**Chlorocebus sabaeus PSMD6 Proteasome 26S subunit, non-ATPase 6**

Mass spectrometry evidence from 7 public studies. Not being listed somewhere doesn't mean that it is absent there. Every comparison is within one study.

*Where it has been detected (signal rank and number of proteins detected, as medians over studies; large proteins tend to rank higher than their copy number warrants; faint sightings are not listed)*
Vero E6 cells — rank 570 of 5100 (2 studies, 430 to 700)
COS-7 cells — rank 930 of 7900 (1 study)
Vero E6 cells (Chlorocebus sabaeus with Severe acute respiratory syndrome coronavirus 2) — rank 580 of 2900 (6 studies, 440 to 1000)